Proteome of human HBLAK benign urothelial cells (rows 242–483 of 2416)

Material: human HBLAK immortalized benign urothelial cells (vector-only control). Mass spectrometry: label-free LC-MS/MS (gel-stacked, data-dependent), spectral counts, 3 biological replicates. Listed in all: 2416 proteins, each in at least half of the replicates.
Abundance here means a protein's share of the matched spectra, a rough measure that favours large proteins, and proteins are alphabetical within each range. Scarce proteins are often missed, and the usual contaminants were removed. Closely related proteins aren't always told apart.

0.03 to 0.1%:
Alpha-aminoadipic semialdehyde synthase, mitochondrial (AASS); 3-ketoacyl-CoA thiolase, peroxisomal (ACAA1); Complex I assembly factor ACAD9, mitochondrial (ACAD9); Medium-chain specific acyl-CoA dehydrogenase, mitochondrial (ACADM); Apoptotic chromatin condensation inducer in the nucleus (ACIN1); Acyl-coenzyme A thioesterase 9, mitochondrial (ACOT9); Actin, alpha skeletal muscle (ACTA1); Double-stranded RNA-specific adenosine deaminase (ADAR); Acylglycerol kinase, mitochondrial (AGK); Agrin (AGRN); Protein AHNAK2 (AHNAK2); Apoptosis-inducing factor 1, mitochondrial (AIFM1); Adenylate kinase 2, mitochondrial (AK2); GTP:AMP phosphotransferase AK3, mitochondrial (AK3); Aldehyde dehydrogenase X, mitochondrial (ALDH1B1); Aldehyde dehydrogenase, mitochondrial (ALDH2); Aldehyde dehydrogenase family 3 member A2 (ALDH3A2); Fructose-bisphosphate aldolase A (ALDOA); Annexin A5 (ANXA5); AP-1 complex subunit beta-1 (AP1B1); AP-2 complex subunit beta (AP2B1); Apoptosis inhibitor 5 (API5); Adipocyte plasma membrane-associated protein (APMAP); Aspartyl/asparaginyl beta-hydroxylase (ASPH).
ATPase family AAA domain-containing protein 3A (ATAD3A); Plasma membrane calcium-transporting ATPase 1 (ATP2B1); V-type proton ATPase catalytic subunit A (ATP6V1A); V-type proton ATPase subunit B, brain isoform (ATP6V1B2); Basigin (BSG); F-actin-capping protein subunit beta (CAPZB); Catalase (CAT); Caveolae-associated protein 1 (CAVIN1); T-complex protein 1 subunit epsilon (CCT5); Creatine kinase U-type, mitochondrial (CKMT1A); Coatomer subunit alpha (COPA); Coatomer subunit beta' (COPB2); Coatomer subunit gamma-1 (COPG1); Carboxypeptidase D (CPD); Cleavage and polyadenylation specificity factor subunit 1 (CPSF1); Cleavage and polyadenylation specificity factor subunit 2 (CPSF2); Cleavage and polyadenylation specificity factor subunit 3 (CPSF3); Carnitine O-palmitoyltransferase 2, mitochondrial (CPT2); Cartilage-associated protein (CRTAP); Cathepsin B (CTSB); Cullin-4B (CUL4B); Lanosterol 14-alpha demethylase (CYP51A1); Small ribosomal subunit protein mS29 (DAP3); Aspartate--tRNA ligase, mitochondrial (DARS2).
ATP-dependent RNA helicase DDX1 (DDX1); Nucleolar RNA helicase 2 (DDX21); ATP-dependent RNA helicase DDX42 (DDX42); 2,4-dienoyl-CoA reductase [(3E)-enoyl-CoA-producing], mitochondrial (DECR1); ATP-dependent RNA helicase DHX15 (DHX15); Dihydrolipoyllysine-residue acetyltransferase component of pyruvate dehydrogenase complex, mitochondrial (DLAT); Dihydrolipoyllysine-residue succinyltransferase component of 2-oxoglutarate dehydrogenase complex, mitochondrial (DLST); DnaJ homolog subfamily C member 3 (DNAJC3); Desmoglein-2 (DSG2); Cytoplasmic dynein 1 heavy chain 1 (DYNC1H1); Enoyl-CoA hydratase, mitochondrial (ECHS1); Early endosome antigen 1 (EEA1); Ephrin-B1 (EFNB1); EH domain-containing protein 2 (EHD2); Peroxisomal bifunctional enzyme (EHHADH); Eukaryotic translation initiation factor 3 subunit A (EIF3A); Eukaryotic initiation factor 4A-I (EIF4A1); Eukaryotic initiation factor 4A-III (EIF4A3); Ephrin type-A receptor 2 (EPHA2); Bifunctional glutamate/proline--tRNA ligase (EPRS1); Endoplasmic reticulum resident protein 29 (ERP29); Extended synaptotagmin-2 (ESYT2); Electron transfer flavoprotein subunit alpha, mitochondrial (ETFA); Electron transfer flavoprotein subunit beta (ETFB).
FAS-associated factor 2 (FAF2); rRNA 2'-O-methyltransferase fibrillarin (FBL); Squalene synthase (FDFT1); NADPH:adrenodoxin oxidoreductase, mitochondrial (FDXR); Fumarate hydratase, mitochondrial (FH); Peptidyl-prolyl cis-trans isomerase FKBP8 (FKBP8); Fascin (FSCN1); Far upstream element-binding protein 1 (FUBP1); Polypeptide N-acetylgalactosaminyltransferase 2 (GALNT2); Beta-galactosidase (GLB1); Glutaminase kidney isoform, mitochondrial (GLS); Guanine nucleotide-binding protein G(s) subunit alpha isoforms short (GNAS); Guanine nucleotide-binding protein G(I)/G(S)/G(T) subunit beta-2 (GNB2); General transcription factor II-I (GTF2I); Host cell factor 1 (HCFC1); Beta-hexosaminidase subunit alpha (HEXA); HLA class I histocompatibility antigen, C alpha chain (HLA-C); Heterogeneous nuclear ribonucleoprotein A0 (HNRNPA0); Heterogeneous nuclear ribonucleoprotein A/B (HNRNPAB); Heterogeneous nuclear ribonucleoprotein L (HNRNPL); Heterogeneous nuclear ribonucleoprotein R (HNRNPR); 3-hydroxyacyl-CoA dehydrogenase type-2 (HSD17B10); Heat shock protein HSP 90-beta (HSP90AB1); Heat shock 70 kDa protein 4 (HSPA4).
10 kDa heat shock protein, mitochondrial (HSPE1); Isoleucine--tRNA ligase, cytoplasmic (IARS1); Isocitrate dehydrogenase [NAD] subunit alpha, mitochondrial (IDH3A); Insulin-like growth factor 2 mRNA-binding protein 2 (IGF2BP2); Inhibitor of nuclear factor kappa-B kinase-interacting protein (IKBIP); Integrator complex subunit 1 (INTS1); Lysine-specific histone demethylase 1A (KDM1A); Laminin subunit alpha-5 (LAMA5); Laminin subunit beta-1 (LAMB1); Ribosomal biogenesis protein LAS1L (LAS1L); Plastin-2 (LCP1); L-lactate dehydrogenase A chain (LDHA); Galectin-1 (LGALS1); Galectin-3-binding protein (LGALS3BP); Protein ERGIC-53 (LMAN1); Vesicular integral-membrane protein VIP36 (LMAN2); Leucyl-cystinyl aminopeptidase (LNPEP); Lanosterol synthase (LSS); Core histone macro-H2A.1 (MACROH2A1); Methylcrotonoyl-CoA carboxylase beta chain, mitochondrial (MCCC2); DNA replication licensing factor MCM2 (MCM2); DNA replication licensing factor MCM6 (MCM6); DNA replication licensing factor MCM7 (MCM7); NAD-dependent malic enzyme, mitochondrial (ME2).
Mannosyl-oligosaccharide glucosidase (MOGS); C-type mannose receptor 2 (MRC2); Double-strand break repair protein MRE11 (MRE11); Large ribosomal subunit protein uL15m (MRPL15); Small ribosomal subunit protein mS27 (MRPS27); Metastasis-associated protein MTA2 (MTA2); Monofunctional C1-tetrahydrofolate synthase, mitochondrial (MTHFD1L); Major vault protein (MVP); Unconventional myosin-Id (MYO1D); RNA cytidine acetyltransferase (NAT10); Nuclear cap-binding protein subunit 1 (NCBP1); Neutral cholesterol ester hydrolase 1 (NCEH1); BOS complex subunit NCLN (NCLN); NAD(P) transhydrogenase, mitochondrial (NNT); Non-POU domain-containing octamer-binding protein (NONO); 28S rRNA (cytosine(4447)-C(5))-methyltransferase (NOP2); Nucleophosmin (NPM1); Sterol-4-alpha-carboxylate 3-dehydrogenase, decarboxylating (NSDHL); Nucleobindin-1 (NUCB1); Cleavage and polyadenylation specificity factor subunit 5 (NUDT21); Nuclear pore complex protein Nup133 (NUP133); Nuclear pore complex protein Nup160 (NUP160); Nucleoporin p54 (NUP54); Nuclear pore complex protein Nup93 (NUP93).
OCIA domain-containing protein 2 (OCIAD2); Dynamin-like GTPase OPA1, mitochondrial (OPA1); Succinyl-CoA:3-ketoacid coenzyme A transferase 1, mitochondrial (OXCT1); Prenylcysteine oxidase 1 (PCYOX1); Programmed cell death 6-interacting protein (PDCD6IP); Pyruvate dehydrogenase E1 component subunit beta, mitochondrial (PDHB); Sister chromatid cohesion protein PDS5 homolog A (PDS5A); Proline-, glutamic acid- and leucine-rich protein 1 (PELP1); Profilin-1 (PFN1); Plexin-B2 (PLXNB2); Mitochondrial-processing peptidase subunit alpha (PMPCA); Polyribonucleotide nucleotidyltransferase 1, mitochondrial (PNPT1); Inorganic pyrophosphatase 2, mitochondrial (PPA2); Peptidyl-prolyl cis-trans isomerase A (PPIA); Periplakin (PPL); Serine/threonine-protein phosphatase 2A 65 kDa regulatory subunit A alpha isoform (PPP2R1A); Thioredoxin-dependent peroxide reductase, mitochondrial (PRDX3); Glucosidase 2 subunit beta (PRKCSH); Pre-mRNA-processing factor 19 (PRPF19); Pre-mRNA-processing factor 6 (PRPF6); 26S proteasome regulatory subunit 10B (PSMC6); 26S proteasome non-ATPase regulatory subunit 1 (PSMD1); 26S proteasome non-ATPase regulatory subunit 13 (PSMD13); Small ribosomal subunit protein mS39 (PTCD3).
Tyrosine-protein phosphatase non-receptor type 1 (PTPN1); Poly(U)-binding-splicing factor PUF60 (PUF60); Periodic tryptophan protein 2 homolog (PWP2); Ras-related protein Rab-11B (RAB11B); Ras-related protein Rab-5C (RAB5C); Ras-related protein Rab-7a (RAB7A); Small ribosomal subunit protein RACK1 (RACK1); DNA repair protein RAD50 (RAD50); Ras-related protein Rap-1b (RAP1B); Arginine--tRNA ligase, cytoplasmic (RARS1); Histone-binding protein RBBP4 (RBBP4); RNA-binding protein 39 (RBM39); Regulator of chromosome condensation (RCC1); ATP-dependent DNA helicase Q1 (RECQL); Large ribosomal subunit protein uL11 (RPL12); Large ribosomal subunit protein uL4 (RPL4); Large ribosomal subunit protein uL10 (RPLP0); Ubiquitin-ribosomal protein eS31 fusion protein (RPS27A); Small ribosomal subunit protein uS3 (RPS3); Small ribosomal subunit protein uS2 (RPSA); Ras-related protein R-Ras (RRAS); Reticulon-4 (RTN4); RuvB-like 1 (RUVBL1); RuvB-like 2 (RUVBL2).
Scaffold attachment factor B1 (SAFB); Sterol carrier protein 2 (SCP2); Protein scribble homolog (SCRIB); Splicing factor 3A subunit 1 (SF3A1); Splicing factor 3A subunit 3 (SF3A3); Splicing factor 3B subunit 2 (SF3B2); Sideroflexin-3 (SFXN3); Mitochondrial 2-oxoglutarate/malate carrier protein (SLC25A11); Electrogenic aspartate/glutamate antiporter SLC25A12, mitochondrial (SLC25A12); Mitochondrial adenyl nucleotide antiporter SLC25A24 (SLC25A24); Large neutral amino acids transporter small subunit 1 (SLC7A5); SWI/SNF complex subunit SMARCC1 (SMARCC1); Structural maintenance of chromosomes protein 1A (SMC1A); Structural maintenance of chromosomes protein 3 (SMC3); Structural maintenance of chromosomes flexible hinge domain-containing protein 1 (SMCHD1); WD40 repeat-containing protein SMU1 (SMU1); U2 small nuclear ribonucleoprotein A' (SNRPA1); Sortilin-related receptor (SORL1); Serine palmitoyltransferase 1 (SPTLC1); Proto-oncogene tyrosine-protein kinase Src (SRC); Serrate RNA effector molecule homolog (SRRT); Serine/arginine-rich splicing factor 1 (SRSF1); Serine/arginine-rich splicing factor 6 (SRSF6); Serine/arginine-rich splicing factor 7 (SRSF7).
Single-stranded DNA-binding protein, mitochondrial (SSBP1); Stomatin (STOM); Stomatin-like protein 2, mitochondrial (STOML2); Dolichyl-diphosphooligosaccharide--protein glycosyltransferase subunit STT3A (STT3A); Succinate--CoA ligase [GDP-forming] subunit beta, mitochondrial (SUCLG2); Surfeit locus protein 4 (SURF4); Transgelin-2 (TAGLN2); Transferrin receptor protein 1 (TFRC); THO complex subunit 2 (THOC2); Thyroid hormone receptor-associated protein 3 (THRAP3); Transmembrane emp24 domain-containing protein 10 (TMED10); Transmembrane emp24 domain-containing protein 7 (TMED7); Lamina-associated polypeptide 2, isoform alpha (TMPO); Mitochondrial import receptor subunit TOM70 (TOMM70); Triosephosphate isomerase (TPI1); Tripeptidyl-peptidase 1 (TPP1); Transformer-2 protein homolog beta (TRA2B); Heat shock protein 75 kDa, mitochondrial (TRAP1); Tripartite motif-containing protein 29 (TRIM29); Thioredoxin domain-containing protein 5 (TXNDC5); Splicing factor U2AF 65 kDa subunit (U2AF2); Utrophin (UTRN); Vesicle-associated membrane protein-associated protein B/C (VAPB); Non-selective voltage-gated ion channel VDAC3 (VDAC3).
Vimentin (VIM); von Willebrand factor A domain-containing protein 8 (VWA8).